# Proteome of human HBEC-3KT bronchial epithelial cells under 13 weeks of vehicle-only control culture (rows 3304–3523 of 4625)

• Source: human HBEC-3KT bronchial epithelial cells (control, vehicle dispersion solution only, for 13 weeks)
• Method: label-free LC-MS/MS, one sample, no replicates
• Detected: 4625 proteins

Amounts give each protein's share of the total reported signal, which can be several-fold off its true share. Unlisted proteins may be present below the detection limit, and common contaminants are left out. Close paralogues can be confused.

HMMR (Hyaluronan mediated motility receptor) [O75330]: 8.2 ppm; KLF5 (Krueppel-like factor 5) [Q13887]: 8.2 ppm; LRRC8D (Volume-regulated anion channel subunit LRRC8D) [Q7L1W4]: 8.2 ppm; XRCC1 (DNA repair protein XRCC1) [P18887]: 8.2 ppm; CNOT7 (CCR4-NOT transcription complex subunit 7) [Q9UIV1]: 8.2 ppm; LYRM7 (Complex III assembly factor LYRM7) [Q5U5X0]: 8.2 ppm; SMG9 (Nonsense-mediated mRNA decay factor SMG9) [Q9H0W8]: 8.2 ppm; MET (Hepatocyte growth factor receptor) [P08581]: 8.2 ppm; LTV1 (Protein LTV1 homolog) [Q96GA3]: 8.2 ppm; RAB11A (Ras-related protein Rab-11A) [P62491]: 8.1 ppm; XAB2 (Pre-mRNA-splicing factor SYF1) [Q9HCS7]: 8.1 ppm; PEX14 (Peroxisomal membrane protein PEX14) [O75381]: 8.1 ppm; INTS14 (Integrator complex subunit 14) [Q96SY0]: 8.1 ppm.
CAP2 (Adenylyl cyclase-associated protein 2) [P40123]: 8.1 ppm; KIF11 (Kinesin-like protein KIF11) [P52732]: 8.1 ppm; NR2C2AP (Nuclear receptor 2C2-associated protein) [Q86WQ0]: 8.1 ppm; TNFAIP8 (Tumor necrosis factor alpha-induced protein 8) [O95379]: 8.1 ppm; WDR26 (WD repeat-containing protein 26) [Q9H7D7]: 8.1 ppm; CASP7 (Caspase-7) [P55210]: 8.1 ppm; MSTO1 (Protein misato homolog 1) [Q9BUK6]: 8.1 ppm; ZFP91 (E3 ubiquitin-protein ligase ZFP91) [Q96JP5]: 8.1 ppm; MAD2L1 (Mitotic spindle assembly checkpoint protein MAD2A) [Q13257]: 8 ppm; UBAC2 (Ubiquitin-associated domain-containing protein 2) [Q8NBM4]: 8 ppm; SMYD3 (Histone-lysine N-methyltransferase SMYD3) [Q9H7B4]: 8 ppm; PPWD1 (Peptidylprolyl isomerase domain and WD repeat-containing protein 1) [Q96BP3]: 8 ppm; TPD52L1 (Tumor protein D53) [Q16890]: 8 ppm.
SEPTIN6 (Septin-6) [Q14141]: 8 ppm; PREB (Guanine nucleotide-exchange factor SEC12) [Q9HCU5]: 8 ppm; DNAJB2 (DnaJ homolog subfamily B member 2) [P25686]: 8 ppm; SLC12A2 (Solute carrier family 12 member 2) [P55011]: 8 ppm; SFSWAP (Splicing factor, suppressor of white-apricot homolog) [Q12872]: 8 ppm; MAP2K4 (Dual specificity mitogen-activated protein kinase kinase 4) [P45985]: 8 ppm; TANC2 (Protein TANC2) [Q9HCD6]: 8 ppm; ZC3H18 (Zinc finger CCCH domain-containing protein 18) [Q86VM9]: 8 ppm; SMARCAD1 (SWI/SNF-related matrix-associated actin-dependent regulator of chromatin subfamily A containing DEAD/H box 1) [Q9H4L7]: 8 ppm; TAP2 (Antigen peptide transporter 2) [Q03519]: 7.9 ppm; IRGQ (Immunity-related GTPase family Q protein) [Q8WZA9]: 7.9 ppm; PNKP (Bifunctional polynucleotide phosphatase/kinase) [Q96T60]: 7.9 ppm; MRPS30 (Large ribosomal subunit protein mL65) [Q9NP92]: 7.9 ppm.
RRP8 (Ribosomal RNA-processing protein 8) [O43159]: 7.9 ppm; C17orf75 (Protein Njmu-R1) [Q9HAS0]: 7.9 ppm; NECAP2 (Adaptin ear-binding coat-associated protein 2) [Q9NVZ3]: 7.9 ppm; NUP188 (Nucleoporin NUP188) [Q5SRE5]: 7.9 ppm; RABEPK (Rab9 effector protein with kelch motifs) [Q7Z6M1]: 7.9 ppm; IST1 (IST1 homolog) [P53990]: 7.8 ppm; RBM7 (RNA-binding protein 7) [Q9Y580]: 7.8 ppm; IVD (Isovaleryl-CoA dehydrogenase, mitochondrial) [P26440]: 7.8 ppm; GGCX (Vitamin K-dependent gamma-carboxylase) [P38435]: 7.8 ppm; ARFGEF2 (Brefeldin A-inhibited guanine nucleotide-exchange protein 2) [Q9Y6D5]: 7.8 ppm; SCO1 (Protein SCO1 homolog, mitochondrial) [O75880]: 7.8 ppm; ATP5PF (ATP synthase peripheral stalk subunit F6, mitochondrial) [P18859]: 7.8 ppm; ITPKC (Inositol-trisphosphate 3-kinase C) [Q96DU7]: 7.8 ppm.
TUSC3 (Dolichyl-diphosphooligosaccharide--protein glycosyltransferase subunit TUSC3) [Q13454]: 7.8 ppm; DOCK5 (Dedicator of cytokinesis protein 5) [Q9H7D0]: 7.8 ppm; ABHD12 (Lysophosphatidylserine lipase ABHD12) [Q8N2K0]: 7.7 ppm; DCAF7 (DDB1- and CUL4-associated factor 7) [P61962]: 7.7 ppm; PDPR (Pyruvate dehydrogenase phosphatase regulatory subunit, mitochondrial) [Q8NCN5]: 7.7 ppm; BDH1 (D-beta-hydroxybutyrate dehydrogenase, mitochondrial) [Q02338]: 7.7 ppm; RAB27A (Ras-related protein Rab-27A) [P51159]: 7.7 ppm; UBR1 (E3 ubiquitin-protein ligase UBR1) [Q8IWV7]: 7.7 ppm; COMMD2 (COMM domain-containing protein 2) [Q86X83]: 7.7 ppm; RNF213 (E3 ubiquitin-protein ligase RNF213) [Q63HN8]: 7.7 ppm; WASL (Actin nucleation-promoting factor WASL) [O00401]: 7.7 ppm; VPS37B (Vacuolar protein sorting-associated protein 37B) [Q9H9H4]: 7.7 ppm; PYCR1 (Pyrroline-5-carboxylate reductase 1, mitochondrial) [P32322]: 7.6 ppm.
PRCC (Proline-rich protein PRCC) [Q92733]: 7.6 ppm; MRPL23 (Large ribosomal subunit protein uL23m) [Q16540]: 7.6 ppm; MINK1 (Misshapen-like kinase 1) [Q8N4C8]: 7.6 ppm; FADS3 (Fatty acid desaturase 3) [Q9Y5Q0]: 7.6 ppm; THYN1 (Thymocyte nuclear protein 1) [Q9P016]: 7.6 ppm; LANCL2 (LanC-like protein 2) [Q9NS86]: 7.6 ppm; CNPY3 (Protein canopy homolog 3) [Q9BT09]: 7.6 ppm; MRPL18 (Large ribosomal subunit protein uL18m) [Q9H0U6]: 7.6 ppm; UNC119B (Protein unc-119 homolog B) [A6NIH7]: 7.6 ppm; ERI3 (ERI1 exoribonuclease 3) [O43414]: 7.6 ppm; MT-ND5 (NADH-ubiquinone oxidoreductase chain 5) [P03915]: 7.6 ppm; COMMD4 (COMM domain-containing protein 4) [Q9H0A8]: 7.6 ppm; ELMO2 (Engulfment and cell motility protein 2) [Q96JJ3]: 7.6 ppm.
NOP53 (Ribosome biogenesis protein NOP53) [Q9NZM5]: 7.6 ppm; MRPL24 (Large ribosomal subunit protein uL24m) [Q96A35]: 7.6 ppm; TMEM256 (Transmembrane protein 256) [Q8N2U0]: 7.5 ppm; OTUD4 (OTU domain-containing protein 4) [Q01804]: 7.5 ppm; XPO4 (Exportin-4) [Q9C0E2]: 7.5 ppm; RRAGA/RRAGB (Ras-related GTP-binding protein A) [Q7L523]: 7.5 ppm; DUSP14 (Dual specificity protein phosphatase 14) [O95147]: 7.5 ppm; NBN (Nibrin) [O60934]: 7.5 ppm; INPP1 (Inositol polyphosphate 1-phosphatase) [P49441]: 7.5 ppm; GTPBP10 (GTP-binding protein 10) [A4D1E9]: 7.5 ppm; UBE2S (Ubiquitin-conjugating enzyme E2 S) [Q16763]: 7.5 ppm; MRPL55 (Large ribosomal subunit protein mL55) [Q7Z7F7]: 7.5 ppm; PJA2 (E3 ubiquitin-protein ligase Praja-2) [O43164]: 7.5 ppm.
ASCC2 (Activating signal cointegrator 1 complex subunit 2) [Q9H1I8]: 7.5 ppm; GJB2 (Gap junction beta-2 protein) [P29033]: 7.5 ppm; NUDT1 (Oxidized purine nucleoside triphosphate hydrolase) [P36639]: 7.5 ppm; LPCAT1 (Lysophosphatidylcholine acyltransferase 1) [Q8NF37]: 7.5 ppm; SNX33 (Sorting nexin-33) [Q8WV41]: 7.4 ppm; PRKACA (cAMP-dependent protein kinase catalytic subunit alpha) [P17612]: 7.4 ppm; CLCA2 (Calcium-activated chloride channel regulator 2) [Q9UQC9]: 7.4 ppm; CFDP1 (Craniofacial development protein 1) [Q9UEE9]: 7.4 ppm; MARCHF5 (E3 ubiquitin-protein ligase MARCHF5) [Q9NX47]: 7.4 ppm; MROH1 (Maestro heat-like repeat-containing protein family member 1) [Q8NDA8]: 7.4 ppm; RPL36A (Large ribosomal subunit protein eL42) [P83881]: 7.4 ppm; CYGB (Cytoglobin) [Q8WWM9]: 7.4 ppm; RRP36 (Ribosomal RNA processing protein 36 homolog) [Q96EU6]: 7.4 ppm.
EIF4E2 (Eukaryotic translation initiation factor 4E type 2) [O60573]: 7.4 ppm; CENPE (Centromere-associated protein E) [Q02224]: 7.4 ppm; QTRT2 (Queuine tRNA-ribosyltransferase accessory subunit 2) [Q9H974]: 7.3 ppm; ATXN3 (Ataxin-3) [P54252]: 7.3 ppm; SEL1L (Protein sel-1 homolog 1) [Q9UBV2]: 7.3 ppm; IFIT5 (Interferon-induced protein with tetratricopeptide repeats 5) [Q13325]: 7.3 ppm; YY1 (Transcriptional repressor protein YY1) [P25490]: 7.3 ppm; RP2 (Protein XRP2) [O75695]: 7.3 ppm; OXSM (3-oxoacyl-[acyl-carrier-protein] synthase, mitochondrial) [Q9NWU1]: 7.3 ppm; CXorf38 (Uncharacterized protein CXorf38) [Q8TB03]: 7.3 ppm; ATF7IP (Activating transcription factor 7-interacting protein 1) [Q6VMQ6]: 7.3 ppm; FMNL2 (Formin-like protein 2) [Q96PY5]: 7.3 ppm; WAPL (Wings apart-like protein homolog) [Q7Z5K2]: 7.3 ppm.
SHOC2 (Leucine-rich repeat protein SHOC-2) [Q9UQ13]: 7.3 ppm; SMN1 (Survival motor neuron protein) [Q16637]: 7.3 ppm; CUL5 (Cullin-5) [Q93034]: 7.3 ppm; SMAD4 (Mothers against decapentaplegic homolog 4) [Q13485]: 7.3 ppm; LPIN3 (Phosphatidate phosphatase LPIN3) [Q9BQK8]: 7.2 ppm; ITGB5 (Integrin beta-5) [P18084]: 7.2 ppm; MICOS13 (MICOS complex subunit MIC13) [Q5XKP0]: 7.2 ppm; SPAST (Spastin) [Q9UBP0]: 7.2 ppm; GRIPAP1 (GRIP1-associated protein 1) [Q4V328]: 7.2 ppm; RBM47 (RNA-binding protein 47) [A0AV96]: 7.2 ppm; ZNF330 (Zinc finger protein 330) [Q9Y3S2]: 7.2 ppm; SIN3A (Paired amphipathic helix protein Sin3a) [Q96ST3]: 7.2 ppm; PRRC2B (Protein PRRC2B) [Q5JSZ5]: 7.2 ppm.
EIPR1 (EARP and GARP complex-interacting protein 1) [Q53HC9]: 7.2 ppm; EXOC6B (Exocyst complex component 6B) [Q9Y2D4]: 7.2 ppm; MTR (Methionine synthase) [Q99707]: 7.2 ppm; TNIP1 (TNFAIP3-interacting protein 1) [Q15025]: 7.1 ppm; MRPS26 (Small ribosomal subunit protein mS26) [Q9BYN8]: 7.1 ppm; N4BP3 (NEDD4-binding protein 3) [O15049]: 7.1 ppm; KIFAP3 (Kinesin-associated protein 3) [Q92845]: 7.1 ppm; PDCD2L (Programmed cell death protein 2-like) [Q9BRP1]: 7.1 ppm; MRPL54 (Large ribosomal subunit protein mL54) [Q6P161]: 7.1 ppm; TRIM56 (E3 ubiquitin-protein ligase TRIM56) [Q9BRZ2]: 7.1 ppm; BNIP1 (Vesicle transport protein SEC20) [Q12981]: 7.1 ppm; WDR4 (tRNA (guanine-N(7)-)-methyltransferase non-catalytic subunit WDR4) [P57081]: 7.1 ppm; CASP8 (Caspase-8) [Q14790]: 7.1 ppm.
ATP2B1 (Plasma membrane calcium-transporting ATPase 1) [P20020]: 7.1 ppm; SUPV3L1 (ATP-dependent RNA helicase SUPV3L1, mitochondrial) [Q8IYB8]: 7.1 ppm; VPS51 (Vacuolar protein sorting-associated protein 51 homolog) [Q9UID3]: 7.1 ppm; GABPA (GA-binding protein alpha chain) [Q06546]: 7 ppm; MINPP1 (Multiple inositol polyphosphate phosphatase 1) [Q9UNW1]: 7 ppm; TCIRG1 (V-type proton ATPase 116 kDa subunit a 3) [Q13488]: 7 ppm; RHOT1 (Mitochondrial Rho GTPase 1) [Q8IXI2]: 7 ppm; VPS33B (Vacuolar protein sorting-associated protein 33B) [Q9H267]: 7 ppm; TRIM26 (Tripartite motif-containing protein 26) [Q12899]: 7 ppm; RGS10 (Regulator of G-protein signaling 10) [O43665]: 7 ppm; AKAP9 (A-kinase anchor protein 9) [Q99996]: 7 ppm; ESRP2 (Epithelial splicing regulatory protein 2) [Q9H6T0]: 7 ppm; NVL (Nuclear valosin-containing protein-like) [O15381]: 7 ppm.
ANAPC1 (Anaphase-promoting complex subunit 1) [Q9H1A4]: 7 ppm; MTMR1 (Phosphatidylinositol-3-phosphate phosphatase MTMR1) [Q13613]: 7 ppm; TMEM245 (Transmembrane protein 245) [Q9H330]: 7 ppm; IPO11 (Importin-11) [Q9UI26]: 7 ppm; TRIM33 (E3 ubiquitin-protein ligase TRIM33) [Q9UPN9]: 7 ppm; MROH2B (Maestro heat-like repeat-containing protein family member 2B) [Q7Z745]: 7 ppm; IVL (Involucrin) [P07476]: 7 ppm; INTS9 (Integrator complex subunit 9) [Q9NV88]: 7 ppm; THOC5 (THO complex subunit 5) [Q13769]: 7 ppm; GPATCH8 (G patch domain-containing protein 8) [Q9UKJ3]: 7 ppm; GPD1L (Glycerol-3-phosphate dehydrogenase 1-like protein) [Q8N335]: 7 ppm; COA7 (Cytochrome c oxidase assembly factor 7) [Q96BR5]: 6.9 ppm; CFAP36 (Cilia- and flagella-associated protein 36) [Q96G28]: 6.9 ppm.
POLA1 (DNA polymerase alpha catalytic subunit) [P09884]: 6.9 ppm; CTCF (Transcriptional repressor CTCF) [P49711]: 6.9 ppm; COX20 (Cytochrome c oxidase assembly protein COX20, mitochondrial) [Q5RI15]: 6.9 ppm; COX6C (Cytochrome c oxidase subunit 6C) [P09669]: 6.9 ppm; DCTN5 (Dynactin subunit 5) [Q9BTE1]: 6.9 ppm; COMMD5 (COMM domain-containing protein 5) [Q9GZQ3]: 6.9 ppm; PTDSS1 (Phosphatidylserine synthase 1) [P48651]: 6.9 ppm; DNMBP (Dynamin-binding protein) [Q6XZF7]: 6.9 ppm; TRAF2 (TNF receptor-associated factor 2) [Q12933]: 6.9 ppm; ADAMTS1 (A disintegrin and metalloproteinase with thrombospondin motifs 1) [Q9UHI8]: 6.9 ppm; AFF4 (AF4/FMR2 family member 4) [Q9UHB7]: 6.9 ppm; YIPF3 (Protein YIPF3) [Q9GZM5]: 6.8 ppm; NF1 (Neurofibromin) [P21359]: 6.8 ppm.
STARD10 (START domain-containing protein 10) [Q9Y365]: 6.8 ppm; GSTM3 (Glutathione S-transferase Mu 3) [P21266]: 6.8 ppm; AFG2A (ATPase family gene 2 protein homolog A) [Q8NB90]: 6.8 ppm; FAF1 (FAS-associated factor 1) [Q9UNN5]: 6.8 ppm; PUM2 (Pumilio homolog 2) [Q8TB72]: 6.8 ppm; SHPK (Sedoheptulokinase) [Q9UHJ6]: 6.8 ppm; DENND10/DENND10P1 (DENN domain-containing protein 10) [Q8TCE6]: 6.8 ppm; FUCA1 (Tissue alpha-L-fucosidase) [P04066]: 6.8 ppm; FGFR2 (Fibroblast growth factor receptor 2) [P21802]: 6.8 ppm; MSH3 (DNA mismatch repair protein Msh3) [P20585]: 6.8 ppm; SRBD1 (S1 RNA-binding domain-containing protein 1) [Q8N5C6]: 6.7 ppm; HAX1 (HCLS1-associated protein X-1) [O00165]: 6.7 ppm; RCOR1/RCOR3 (REST corepressor 1) [Q9UKL0]: 6.7 ppm.
NUP58 (Nucleoporin p58/p45) [Q9BVL2]: 6.7 ppm; EDEM3 (ER degradation-enhancing alpha-mannosidase-like protein 3) [Q9BZQ6]: 6.7 ppm; HSPA13 (Heat shock 70 kDa protein 13) [P48723]: 6.7 ppm; SAP18 (Histone deacetylase complex subunit SAP18) [O00422]: 6.7 ppm; RPS6KA4 (Ribosomal protein S6 kinase alpha-4) [O75676]: 6.7 ppm; C6orf120 (UPF0669 protein C6orf120) [Q7Z4R8]: 6.7 ppm; PNPLA6 (Patatin-like phospholipase domain-containing protein 6) [Q8IY17]: 6.7 ppm; TST (Thiosulfate sulfurtransferase) [Q16762]: 6.7 ppm; WAC (WW domain-containing adapter protein with coiled-coil) [Q9BTA9]: 6.7 ppm; GATB (Glutamyl-tRNA(Gln) amidotransferase subunit B, mitochondrial) [O75879]: 6.6 ppm; UFSP2 (Ufm1-specific protease 2) [Q9NUQ7]: 6.6 ppm; PPP1R10 (Serine/threonine-protein phosphatase 1 regulatory subunit 10) [Q96QC0]: 6.6 ppm; RRAGC/RRAGD (Ras-related GTP-binding protein C) [Q9HB90]: 6.6 ppm.
SLC25A4 (ADP/ATP translocase 1) [P12235]: 6.6 ppm; TAX1BP1 (Tax1-binding protein 1) [Q86VP1]: 6.6 ppm; ARPIN (Arpin) [Q7Z6K5]: 6.6 ppm; WLS (Protein wntless homolog) [Q5T9L3]: 6.6 ppm; SH3GLB2 (Endophilin-B2) [Q9NR46]: 6.6 ppm; PAK1IP1 (p21-activated protein kinase-interacting protein 1) [Q9NWT1]: 6.6 ppm; GALK1 (Galactokinase) [P51570]: 6.6 ppm; UBE2L6 (Ubiquitin/ISG15-conjugating enzyme E2 L6) [O14933]: 6.6 ppm; SLC35A4 (SLC35A4 upstream open reading frame protein) [L0R6Q1]: 6.6 ppm; NUDT4 (Diphosphoinositol polyphosphate phosphohydrolase 2) [Q9NZJ9]: 6.6 ppm; SIRT5 (NAD-dependent protein deacylase sirtuin-5, mitochondrial) [Q9NXA8]: 6.6 ppm; NAB2 (NGFI-A-binding protein 2) [Q15742]: 6.6 ppm.